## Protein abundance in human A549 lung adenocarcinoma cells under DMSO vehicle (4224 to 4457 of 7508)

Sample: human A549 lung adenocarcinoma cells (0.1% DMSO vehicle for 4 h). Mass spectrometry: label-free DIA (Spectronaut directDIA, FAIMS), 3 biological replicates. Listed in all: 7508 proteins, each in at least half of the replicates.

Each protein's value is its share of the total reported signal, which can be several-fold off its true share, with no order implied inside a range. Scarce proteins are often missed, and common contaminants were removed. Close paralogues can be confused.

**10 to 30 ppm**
AAK1 (AP2-associated protein kinase 1) [Q2M2I8]; AARS2 (Alanine--tRNA ligase, mitochondrial) [Q5JTZ9]; ABCC5 (ATP-binding cassette sub-family C member 5) [O15440]; ACAP2 (Arf-GAP with coiled-coil, ANK repeat and PH domain-containing protein 2) [Q15057]; ACTR10 (Actin-related protein 10) [Q9NZ32]; ACTR8 (Actin-related protein 8) [Q9H981]; AFDN (Afadin) [P55196]; AFTPH (Aftiphilin) [Q6ULP2]; AKAP9 (A-kinase anchor protein 9) [Q99996]; ALG13 (UDP-N-acetylglucosamine transferase subunit ALG13) [Q9NP73]; AMDHD2 (N-acetylglucosamine-6-phosphate deacetylase) [Q9Y303]; ANAPC10 (Anaphase-promoting complex subunit 10) [Q9UM13]; ANTXR1 (Anthrax toxin receptor 1) [Q9H6X2]; AP1S3 (AP-1 complex subunit sigma-3) [Q96PC3]; ARID1B (AT-rich interactive domain-containing protein 1B) [Q8NFD5]; ARID2 (AT-rich interactive domain-containing protein 2) [Q68CP9]; ATG13 (Autophagy-related protein 13) [O75143]; ATG2A (Autophagy-related protein 2 homolog A) [Q2TAZ0].
ATP9A (Probable phospholipid-transporting ATPase IIA) [O75110]; ATRX (Transcriptional regulator ATRX) [P46100]; ATXN3 (Ataxin-3) [P54252]; B3GLCT (Beta-1,3-glucosyltransferase) [Q6Y288]; BAZ1A (Bromodomain adjacent to zinc finger domain protein 1A) [Q9NRL2]; BCAS3 (BCAS3 microtubule associated cell migration factor) [Q9H6U6]; BCKDHB (2-oxoisovalerate dehydrogenase subunit beta, mitochondrial) [P21953]; BET1L (BET1-like protein) [Q9NYM9]; BORCS6 (BLOC-1-related complex subunit 6) [Q96GS4]; BPHL (Serine hydrolase BPHL) [Q86WA6]; BPTF (Nucleosome-remodeling factor subunit BPTF) [Q12830]; BRD8 (Bromodomain-containing protein 8) [Q9H0E9]; BST1 (ADP-ribosyl cyclase/cyclic ADP-ribose hydrolase 2) [Q10588]; C11orf68 (UPF0696 protein C11orf68) [Q9H3H3]; C1orf52 (UPF0690 protein C1orf52) [Q8N6N3]; CA8 (Carbonic anhydrase-related protein) [P35219]; CAMK1 (Calcium/calmodulin-dependent protein kinase type 1) [Q14012]; CASKIN2 (Caskin-2) [Q8WXE0].
CBL (E3 ubiquitin-protein ligase CBL) [P22681]; CDA (Cytidine deaminase) [P32320]; CDKN2AIP (CDKN2A-interacting protein) [Q9NXV6]; CENPF (Centromere protein F) [P49454]; CEP41 (Centrosomal protein of 41 kDa) [Q9BYV8]; CFAP298 (Cilia- and flagella-associated protein 298) [P57076]; CHD1 (Chromodomain-helicase-DNA-binding protein 1) [O14646]; CMIP (C-Maf-inducing protein) [Q8IY22]; CNEP1R1 (Nuclear envelope phosphatase-regulatory subunit 1) [Q8N9A8]; CNPY3 (Protein canopy homolog 3) [Q9BT09]; CORO7 (Coronin-7) [P57737]; DDX49 (Probable ATP-dependent RNA helicase DDX49) [Q9Y6V7]; DDX60L (Probable ATP-dependent RNA helicase DDX60-like) [Q5H9U9]; DHX32 (Putative pre-mRNA-splicing factor ATP-dependent RNA helicase DHX32) [Q7L7V1]; DHX34 (Probable ATP-dependent RNA helicase DHX34) [Q14147]; DHX35 (Probable ATP-dependent RNA helicase DHX35) [Q9H5Z1]; DNAJC1 (DnaJ homolog subfamily C member 1) [Q96KC8]; DOCK11 (Dedicator of cytokinesis protein 11) [Q5JSL3].
DPH1 (2-(3-amino-3-carboxypropyl)histidine synthase subunit 1) [Q9BZG8]; DPYSL5 (Dihydropyrimidinase-related protein 5) [Q9BPU6]; E2F4 (Transcription factor E2F4) [Q16254]; EEF2K (Eukaryotic elongation factor 2 kinase) [O00418]; EHHADH (Peroxisomal bifunctional enzyme) [Q08426]; EIF4ENIF1 (Eukaryotic translation initiation factor 4E transporter) [Q9NRA8]; ERGIC2 (Endoplasmic reticulum-Golgi intermediate compartment protein 2) [Q96RQ1]; ERGIC3 (Endoplasmic reticulum-Golgi intermediate compartment protein 3) [Q9Y282]; ERRFI1 (ERBB receptor feedback inhibitor 1) [Q9UJM3]; ETFDH (Electron transfer flavoprotein-ubiquinone oxidoreductase, mitochondrial) [Q16134]; EXD2 (Exonuclease 3'-5' domain-containing protein 2) [Q9NVH0]; EXOSC7 (Exosome complex component RRP42) [Q15024]; FAM83H (Protein FAM83H) [Q6ZRV2]; FANCD2 (Fanconi anemia group D2 protein) [Q9BXW9]; FBXL18 (F-box/LRR-repeat protein 18) [Q96ME1]; FBXO7 (F-box only protein 7) [Q9Y3I1]; FERMT1 (Fermitin family homolog 1) [Q9BQL6]; FHL3 (Four and a half LIM domains protein 3) [Q13643].
FLCN (Folliculin) [Q8NFG4]; FTH1 (Ferritin heavy chain) [P02794]; GABPA (GA-binding protein alpha chain) [Q06546]; GBP1 (Guanylate-binding protein 1) [P32455]; GLCE (D-glucuronyl C5-epimerase) [O94923]; GOLGA7 (Golgin subfamily A member 7) [Q7Z5G4]; GOLM2 (Protein GOLM2) [Q6P4E1]; GULP1 (PTB domain-containing engulfment adapter protein 1) [Q9UBP9]; HDAC7 (Histone deacetylase 7) [Q8WUI4]; HEATR5B (HEAT repeat-containing protein 5B) [Q9P2D3]; HPF1 (Histone PARylation factor 1) [Q9NWY4]; HS2ST1 (Heparan sulfate 2-O-sulfotransferase 1) [Q7LGA3]; HSDL1 (Inactive hydroxysteroid dehydrogenase-like protein 1) [Q3SXM5]; IFT22 (Intraflagellar transport protein 22 homolog) [Q9H7X7]; IFT25 (Intraflagellar transport protein 25 homolog) [Q9Y547]; INPP1 (Inositol polyphosphate 1-phosphatase) [P49441]; ISCA2 (Iron-sulfur cluster assembly 2 homolog, mitochondrial) [Q86U28]; JUNB (Transcription factor JunB) [P17275].
KCMF1 (E3 ubiquitin-protein ligase KCMF1) [Q9P0J7]; KCTD9 (BTB/POZ domain-containing protein KCTD9) [Q7L273]; KDM5A (Lysine-specific demethylase 5A) [P29375]; KIAA1143 (Uncharacterized protein KIAA1143) [Q96AT1]; KIF13A (Kinesin-like protein KIF13A) [Q9H1H9]; KIRREL1 (Kin of IRRE-like protein 1) [Q96J84]; KMT2A (Histone-lysine N-methyltransferase 2A) [Q03164]; KTI12 (Protein KTI12 homolog) [Q96EK9]; LAMB3 (Laminin subunit beta-3) [Q13751]; LDLR (Low-density lipoprotein receptor) [P01130]; LGR4 (Leucine-rich repeat-containing G-protein coupled receptor 4) [Q9BXB1]; LIG4 (DNA ligase 4) [P49917]; LRMDA (Leucine-rich melanocyte differentiation-associated protein) [Q9H2I8]; LRP10 (Low-density lipoprotein receptor-related protein 10) [Q7Z4F1]; LRP11 (Low-density lipoprotein receptor-related protein 11) [Q86VZ4]; LYRM7 (Complex III assembly factor LYRM7) [Q5U5X0]; MAD1L1 (Mitotic spindle assembly checkpoint protein MAD1) [Q9Y6D9]; MALT1 (Mucosa-associated lymphoid tissue lymphoma translocation protein 1) [Q9UDY8].
MAP4K4 (Mitogen-activated protein kinase kinase kinase kinase 4) [O95819]; MCRIP1 (Mapk-regulated corepressor-interacting protein 1) [C9JLW8]; MECP2 (Methyl-CpG-binding protein 2) [P51608]; MECR (Enoyl-[acyl-carrier-protein] reductase, mitochondrial) [Q9BV79]; MED12 (Mediator of RNA polymerase II transcription subunit 12) [Q93074]; MED20 (Mediator of RNA polymerase II transcription subunit 20) [Q9H944]; MED24 (Mediator of RNA polymerase II transcription subunit 24) [O75448]; MEF2D (Myocyte-specific enhancer factor 2D) [Q14814]; MET (Hepatocyte growth factor receptor) [P08581]; MFSD10 (Major facilitator superfamily domain-containing protein 10) [Q14728]; MLST8 (Target of rapamycin complex subunit LST8) [Q9BVC4]; MNAT1 (CDK-activating kinase assembly factor MAT1) [P51948]; MPHOSPH8 (M-phase phosphoprotein 8) [Q99549]; MRPL32 (Large ribosomal subunit protein bL32m) [Q9BYC8]; MRPL35 (Large ribosomal subunit protein bL35m) [Q9NZE8]; MRPS14 (Small ribosomal subunit protein uS14m) [O60783]; MRTFB (Myocardin-related transcription factor B) [Q9ULH7]; MTM1 (Myotubularin) [Q13496].
MYO19 (Unconventional myosin-XIX) [Q96H55]; MYO9A (Unconventional myosin-IXa) [B2RTY4]; NAPRT (Nicotinate phosphoribosyltransferase) [Q6XQN6]; NCBP3 (Nuclear cap-binding protein subunit 3) [Q53F19]; NCF2 (Neutrophil cytosol factor 2) [P19878]; NEPRO (Nucleolus and neural progenitor protein) [Q6NW34]; NF2 (Merlin) [P35240]; NFYA (Nuclear transcription factor Y subunit alpha) [P23511]; NIPBL (Nipped-B-like protein) [Q6KC79]; NKIRAS2 (NF-kappa-B inhibitor-interacting Ras-like protein 2) [Q9NYR9]; NUDT1 (Oxidized purine nucleoside triphosphate hydrolase) [P36639]; OCLN (Occludin) [Q16625]; OSBPL3 (Oxysterol-binding protein-related protein 3) [Q9H4L5]; OTUD4 (OTU domain-containing protein 4) [Q01804]; OTULIN (Ubiquitin thioesterase otulin) [Q96BN8]; PACSIN3 (Protein kinase C and casein kinase substrate in neurons protein 3) [Q9UKS6]; PARL (Presenilin-associated rhomboid-like protein, mitochondrial) [Q9H300]; PARP12 (Protein mono-ADP-ribosyltransferase PARP12) [Q9H0J9].
PCBD2 (Pterin-4-alpha-carbinolamine dehydratase 2) [Q9H0N5]; PDCD4 (Programmed cell death protein 4) [Q53EL6]; PECR (Peroxisomal trans-2-enoyl-CoA reductase) [Q9BY49]; PHF3 (PHD finger protein 3) [Q92576]; PHLDA3 (Pleckstrin homology-like domain family A member 3) [Q9Y5J5]; PIK3CB (Phosphatidylinositol 4,5-bisphosphate 3-kinase catalytic subunit beta isoform) [P42338]; PIP4K2A (Phosphatidylinositol 5-phosphate 4-kinase type-2 alpha) [P48426]; PKD2 (Polycystin-2) [Q13563]; PLD1 (Phospholipase D1) [Q13393]; PLEKHA6 (Pleckstrin homology domain-containing family A member 6) [Q9Y2H5]; POGLUT3 (Protein O-glucosyltransferase 3) [Q7Z4H8]; POGZ (Pogo transposable element with ZNF domain) [Q7Z3K3]; POLDIP3 (Polymerase delta-interacting protein 3) [Q9BY77]; POLR2G (DNA-directed RNA polymerase II subunit RPB7) [P62487]; POLR3A (DNA-directed RNA polymerase III subunit RPC1) [O14802]; POLR3F (DNA-directed RNA polymerase III subunit RPC6) [Q9H1D9]; PPP1R14A (Protein phosphatase 1 regulatory subunit 14A) [Q96A00]; PRAG1 (Inactive tyrosine-protein kinase PRAG1) [Q86YV5].
PRCP (Lysosomal Pro-X carboxypeptidase) [P42785]; PRIM2 (DNA primase large subunit) [P49643]; PSEN1 (Presenilin-1) [P49768]; PSMB10 (Proteasome subunit beta type-10) [P40306]; PTS (6-pyruvoyl tetrahydrobiopterin synthase) [Q03393]; PXK (PX domain-containing protein kinase-like protein) [Q7Z7A4]; RAPH1 (Ras-associated and pleckstrin homology domains-containing protein 1) [Q70E73]; RCCD1 (RCC1 domain-containing protein 1) [A6NED2]; REEP3 (Receptor expression-enhancing protein 3) [Q6NUK4]; REXO4 (RNA exonuclease 4) [Q9GZR2]; RILPL1 (RILP-like protein 1) [Q5EBL4]; RINT1 (RAD50-interacting protein 1) [Q6NUQ1]; RIOK2 (Serine/threonine-protein kinase RIO2) [Q9BVS4]; RIOK3 (Serine/threonine-protein kinase RIO3) [O14730]; RNASEH2B (Ribonuclease H2 subunit B) [Q5TBB1]; RNASEL (2-5A-dependent ribonuclease) [Q05823]; RNF216 (E3 ubiquitin-protein ligase RNF216) [Q9NWF9]; RPS6KA5 (Ribosomal protein S6 kinase alpha-5) [O75582].
RPTOR (Regulatory-associated protein of mTOR) [Q8N122]; RSAD2 (S-adenosylmethionine-dependent nucleotide dehydratase RSAD2) [Q8WXG1]; RSRC2 (Arginine/serine-rich coiled-coil protein 2) [Q7L4I2]; SCFD2 (Sec1 family domain-containing protein 2) [Q8WU76]; SCO2 (Protein SCO2 homolog, mitochondrial) [O43819]; SFSWAP (Splicing factor, suppressor of white-apricot homolog) [Q12872]; SH3D19 (SH3 domain-containing protein 19) [Q5HYK7]; SHANK2 (SH3 and multiple ankyrin repeat domains protein 2) [Q9UPX8]; SIGMAR1 (Sigma non-opioid intracellular receptor 1) [Q99720]; SIL1 (Nucleotide exchange factor SIL1) [Q9H173]; SLC49A4 (Solute carrier family 49 member 4) [Q96SL1]; SMAP2 (Stromal membrane-associated protein 2) [Q8WU79]; SNF8 (Vacuolar-sorting protein SNF8) [Q96H20]; SPAG1 (Sperm-associated antigen 1) [Q07617]; SRCAP (Helicase SRCAP) [Q6ZRS2]; STAMBPL1 (AMSH-like protease) [Q96FJ0]; STARD3NL (STARD3 N-terminal-like protein) [O95772]; STK11IP (Serine/threonine-protein kinase 11-interacting protein) [Q8N1F8].
STK32C (Serine/threonine-protein kinase 32C) [Q86UX6]; STX10 (Syntaxin-10) [O60499]; SUN1 (SUN domain-containing protein 1) [O94901]; SUN2 (SUN domain-containing protein 2) [Q9UH99]; SURF2 (Surfeit locus protein 2) [Q15527]; SUSD2 (Sushi domain-containing protein 2) [Q9UGT4]; SYNRG (Synergin gamma) [Q9UMZ2]; TAB1 (TGF-beta-activated kinase 1 and MAP3K7-binding protein 1) [Q15750]; TANC1 (Protein TANC1) [Q9C0D5]; TARBP1 (tRNA (guanosine(18)-2'-O)-methyltransferase TARBP1) [Q13395]; TBPL1 (TATA box-binding protein-like 1) [P62380]; THEM4 (Acyl-coenzyme A thioesterase THEM4) [Q5T1C6]; TIMP1 (Metalloproteinase inhibitor 1) [P01033]; TJP2 (Tight junction protein 2) [Q9UDY2]; TMBIM1 (Protein lifeguard 3) [Q969X1]; TMEM131 (Transmembrane protein 131) [Q92545]; TNIP1 (TNFAIP3-interacting protein 1) [Q15025]; TOM1L2 (TOM1-like protein 2) [Q6ZVM7].
TOPORS (E3 ubiquitin-protein ligase Topors) [Q9NS56]; TSC2 (Tuberin) [P49815]; TSC22D4 (TSC22 domain family protein 4) [Q9Y3Q8]; UBAP2 (Ubiquitin-associated protein 2) [Q5T6F2]; UBE2G2 (Ubiquitin-conjugating enzyme E2 G2) [P60604]; UBE2S (Ubiquitin-conjugating enzyme E2 S) [Q16763]; UBIAD1 (UbiA prenyltransferase domain-containing protein 1) [Q9Y5Z9]; UBR2 (E3 ubiquitin-protein ligase UBR2) [Q8IWV8]; UXS1 (UDP-glucuronic acid decarboxylase 1) [Q8NBZ7]; VMA22 (Vacuolar ATPase assembly protein VMA22) [Q96NT0]; VPS13A (Intermembrane lipid transfer protein VPS13A) [Q96RL7]; WDHD1 (WD repeat and HMG-box DNA-binding protein 1) [O75717]; WDR33 (pre-mRNA 3' end processing protein WDR33) [Q9C0J8]; WDR35 (WD repeat-containing protein 35) [Q9P2L0]; YTHDC1 (YTH domain-containing protein 1) [Q96MU7]; ZFP91 (E3 ubiquitin-protein ligase ZFP91) [Q96JP5]; ZNRF2 (E3 ubiquitin-protein ligase ZNRF2) [Q8NHG8]; ZWILCH (Protein zwilch homolog) [Q9H900].